V-type proton ATPase subunit H (Atp6v1h), Rattus norvegicus [A0A0G2K9J2]

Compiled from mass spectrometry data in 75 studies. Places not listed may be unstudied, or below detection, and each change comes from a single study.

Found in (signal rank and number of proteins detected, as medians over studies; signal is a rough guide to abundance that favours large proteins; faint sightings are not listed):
cerebellum molecular layer | #120 of 5100 (1 study)
cerebellar white matter | #130 of 4900 (1 study)
medial amygdala | #210 of 4500 (1 study)
frontal cortex | #250 of 5800 (2 studies, 200 to 300)
spinal dorsal horn | #140 of 1700 (1 study)
nucleus accumbens | #300 of 5900 (2 studies, 280 to 310)
kidney tubules | #320 of 5900 (1 study)
hippocampus | #300 of 4200 (10 studies, middle half 280 to 380)
neocortex | #280 of 3300 (1 study)
NR8383 cells | #380 of 6000 (1 study)
neurointermediate lobe of pituitary | #460 of 7400 (2 studies, 430 to 490)
medial prefrontal cortex | #380 of 4500 (1 study)
brain | #370 of 3300 (5 studies, 220 to 560)
glomerulus | #520 of 6200 (1 study)
spinal cord | #590 of 6700 (2 studies, 560 to 620)
trigeminal ganglion | #650 of 4800 (1 study)
cerebral cortex | #650 of 3900 (1 study)
cortical neurons | #620 of 3300 (2 studies, 460 to 770)
INS-1 cells | #760 of 5000 (1 study)
kidney | #790 of 5100 (3 studies, 700 to 1000)
INS-1E cells | #970 of 6300 (2 studies, 820 to 1100)
visual cortex | #660 of 1900 (1 study)
urine | #680 of 1900 (1 study)
cardiac fibroblasts | #880 of 2800 (1 study)
left atrium | #1300 of 5600 (1 study)
PC12 cells | #1100 of 3700 (2 studies, 850 to 1300)
right atrium | #1400 of 5700 (1 study)
heart left ventricle | #1100 of 3400 (3 studies, 1000 to 1900)
primitive heart tube | #1600 of 7100 (1 study)
cultured neuronal cells | #1600 of 6300 (1 study)
left ventricle | #1500 of 5400 (1 study)
prostate | #1300 of 3900 (1 study)
biotube graft | #870 of 1600 (1 study)
right ventricle | #1600 of 5300 (1 study)
cardiomyocyte-neuron co-culture | #1100 of 2500 (1 study)
RCS cells | #1300 of 3400 (1 study)
heart primordium | #2000 of 7200 (1 study)
Sertoli cells | #1600 of 4400 (1 study)
lung | #2200 of 7600 (2 studies, 1700 to 2700)
oligodendrocyte precursor cells | #1500 of 3400 (1 study)
cochlea | #1200 of 2000 (1 study)
cardiomyocytes | #1700 of 4000 (3 studies, 1100 to 2700)
spermatocytes | #1900 of 4300 (1 study)
spermatids | #1900 of 4200 (1 study)
bone marrow mesenchymal stromal cells | #2600 of 7300 (1 study)
testis | #2100 of 4400 (2 studies, 1800 to 2400)
heart | #2200 of 4500 (4 studies, 1800 to 2700)
thymus | #2200 of 3800 (1 study)
R28 cells | #2300 of 4200 (1 study)
liver | #2200 of 3600 (6 studies, 1100 to 2800)

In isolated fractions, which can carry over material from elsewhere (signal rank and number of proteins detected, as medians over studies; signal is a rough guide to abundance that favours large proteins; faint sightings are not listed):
brain, synaptic vesicles | #62 of 2300 (2 studies, 48 to 75)
frontal cortex, synaptosomes | #260 of 6700 (1 study)
hippocampus, synaptosomes | #160 of 2100 (1 study)
hippocampus, synaptoneurosomes | #270 of 3800 (1 study)
INS-1E cells, nucleus | #430 of 9300 (1 study)
INS-1E cells, cytoplasm | #570 of 6800 (1 study)
striatum, membranes | #350 of 2400 (1 study)
INS-1E cells, membranes | #1200 of 9300 (1 study)
L6 myoblasts, membranes | #1600 of 6200 (1 study)

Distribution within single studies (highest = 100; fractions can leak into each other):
kidney 100, testis 27, lung 21, skeletal muscle 8
brain 100, kidney 78, testis 27, liver 17
fractions of INS-1E cells: nucleus 100, cytoplasm 58, whole 30, membranes 18

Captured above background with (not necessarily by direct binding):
AKAP2 immunoprecipitation vs control IgG, in anti-AKAP2 immunoprecipitations from primary rat cardiac fibroblasts: quantified only in AKAP2 IP (n=3)

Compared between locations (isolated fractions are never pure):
synaptic vesicle fraction vs synaptosome fraction, in Rattus norvegicus brain: 6.6x higher (n=3)
brain vs liver, in Rattus norvegicus: 6x higher (n=3)
cytoplasm vs total lysate, in Rattus norvegicus INS-1E cells: 1.5x higher (n=3)
membrane fraction vs total lysate, in Rattus norvegicus INS-1E cells: 1.9x lower (n=3)
nucleus vs total lysate, in Rattus norvegicus INS-1E cells: 3.2x higher (n=3)
kidney vs liver, in Rattus norvegicus: 4.4x higher (n=3)
tubules vs glomeruli, after ex vivo perifusion, in Rattus norvegicus: 2.4x higher (n=3)
lung vs kidney, in Rattus norvegicus: 5x lower (n=4)
leg muscle vs kidney, in Rattus norvegicus: 9.1x lower (n=4)
testis vs kidney, in Rattus norvegicus: 3.6x lower (n=4)